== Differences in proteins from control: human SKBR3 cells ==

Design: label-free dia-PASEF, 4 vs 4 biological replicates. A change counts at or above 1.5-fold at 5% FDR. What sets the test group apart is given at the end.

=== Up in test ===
- ASNS, Asparagine synthetase [glutamine-hydrolyzing] [P08243]; 2.8-fold, 4/4 agree, q=0.001
- PSAT1, Phosphoserine aminotransferase [Q9Y617]; 2.4-fold, 4/4 agree, q=0.002
- COA4, Cytochrome c oxidase assembly factor 4 homolog, mitochondrial [Q9NYJ1]; 2.3-fold, 4/4 agree, q=0.0009
- GPNMB, Transmembrane glycoprotein NMB [Q14956]; 1.9-fold, 4/4 agree, q=0.02
- CTSZ, Cathepsin Z [Q9UBR2]; 1.9-fold, 4/4 agree, q=0.01

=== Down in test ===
- EFEMP1, EGF-containing fibulin-like extracellular matrix protein 1 [Q12805]; 3.4-fold, 4/4 agree, q=2e-05
- TDRD1, Tudor domain-containing protein 1 [Q9BXT4]; 2.8-fold, 4/4 agree, q=0.0009
- SPRY4, Protein sprouty homolog 4 [Q9C004]; 2.7-fold, 4/4 agree, q=0.005
- UBE2T, Ubiquitin-conjugating enzyme E2 T [Q9NPD8]; 2.1-fold, 4/4 agree, q=0.007
- CHCHD2, Coiled-coil-helix-coiled-coil-helix domain-containing protein 2 [Q9Y6H1]; 2-fold, 4/4 agree, q=0.002
- GMNN, Geminin [O75496]; 1.9-fold, 3/3 agree, q=0.05
- AGR2, Anterior gradient protein 2 homolog [O95994]; 1.8-fold, 4/4 agree, q=0.005
- MEA1, Male-enhanced antigen 1 [Q16626]; 1.8-fold, 4/4 agree, q=0.01
- UBE2C, Ubiquitin-conjugating enzyme E2 C [O00762]; 1.7-fold, 4/4 agree, q=0.04
- MLF2, Myeloid leukemia factor 2 [Q15773]; 1.7-fold, 4/4 agree, q=0.04
- RNF181, E3 ubiquitin-protein ligase RNF181 [Q9P0P0]; 1.6-fold, 4/4 agree, q=0.02

What differed: cysteine-free medium vs complete medium (24 h). SKBR3 HER2-amplified breast cancer cells were grown for 24 h in a defined medium that lacked cysteine, and were compared with cells in the same medium containing cysteine. Cells sense a shortage of an amino acid through the integrated stress response, in which the transcription factor ATF4 induces amino acid synthesis and transport genes.

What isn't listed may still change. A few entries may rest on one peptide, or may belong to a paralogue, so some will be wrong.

Asparagine synthetase (ASNS) and phosphoserine aminotransferase (PSAT1) rise under starvation. Both are classic ATF4 targets and mark the amino acid stress response. Overall, a day without cysteine shifts relatively few of the proteins measured in these cells.